**Staphylococcus aureus SAUSA300_0360 (Cys/Met metabolism PLP-dependent enzyme)**

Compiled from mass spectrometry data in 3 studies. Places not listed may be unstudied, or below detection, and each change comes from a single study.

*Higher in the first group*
- Staphylococcus aureus USA300 JE2 cultures in BHI broth; cefazolin (16 µg/mL) vs untreated: 12-fold (n=3)
- Staphylococcus aureus JE2 (MRSA) cultures grown on agar; growth on bovine serum vs growth on BHI: quantified only in Serum (n=5)

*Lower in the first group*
- Staphylococcus aureus JE2 (MRSA) cultures grown on agar; growth in milk vs growth on bovine serum: quantified only in Serum (n=5)

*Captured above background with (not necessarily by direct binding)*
- probe-labelled proteins enriched from live Staphylococcus aureus USA300 TnpdxS cells; PL11 probe enrichment vs DMSO: 6.6-fold (n=3)